EFM1 – Protein-lysine N-methyltransferase EFM1 in Saccharomyces cerevisiae

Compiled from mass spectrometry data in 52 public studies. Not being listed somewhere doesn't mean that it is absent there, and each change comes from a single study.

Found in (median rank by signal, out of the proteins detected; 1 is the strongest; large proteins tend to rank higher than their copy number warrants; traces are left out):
cultured cells; rank 1600 of 3700 (49 studies, middle half 1300 to 2000)
meiotic cells; rank 1700 of 2600 (1 study)

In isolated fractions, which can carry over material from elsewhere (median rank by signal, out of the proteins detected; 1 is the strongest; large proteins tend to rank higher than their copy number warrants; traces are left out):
cultured cells, chromatin; rank 770 of 4000 (1 study)
cultured cells, 78,000 g pellet; rank 690 of 2800 (1 study)

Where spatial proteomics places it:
cytosol; yeast cells

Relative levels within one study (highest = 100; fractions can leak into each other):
fractions of cultured cells: crude membranes 100, whole 93, carbonate-washed membranes 46, ER membranes, Rtn1 immunoisolation 36
fractions of cultured cells: 78,000 g pellet 100, cytosol 55, 24,000 g pellet 54, 12,000 g pellet 37, down to 6,000 g pellet 29

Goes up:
Hsf1 depletion with Msn2/Msn4 deletion vs wild type, at 42 °C for 60 min, in Saccharomyces cerevisiae cells: 1.8-fold (n=3)
spe1 deletion vs wild type, both under 6 h nitrogen starvation, in Saccharomyces cerevisiae BY4741 yeast cells: 1.6-fold (n=4)

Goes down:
tunicamycin (4 h) vs untreated, in wild-type Saccharomyces cerevisiae cells grown in SCD medium: 1.6-fold (n=4)
tunicamycin (4 h) vs untreated, in rpn4 deletion cells, in wild-type Saccharomyces cerevisiae cells grown in SCD medium: 1.5-fold (n=4)
nitrogen limitation (C/N 50) vs carbon limitation, in Saccharomyces cerevisiae chemostat cultures at dilution rate 0.2 per hour: 1.4-fold (n=2)

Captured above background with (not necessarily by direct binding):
GFP-Sgt1 pull-down vs GFP alone, at 30 °C, in anti-GFP pull-downs from Saccharomyces cerevisiae cells expressing GFP or GFP-Sgt1: 2.2-fold (n=4)
GFP-Sgt1 pull-down vs GFP alone, after heat shock at 42 °C for 30 min, in anti-GFP pull-downs from Saccharomyces cerevisiae cells expressing GFP or GFP-Sgt1: 2.1-fold (n=4)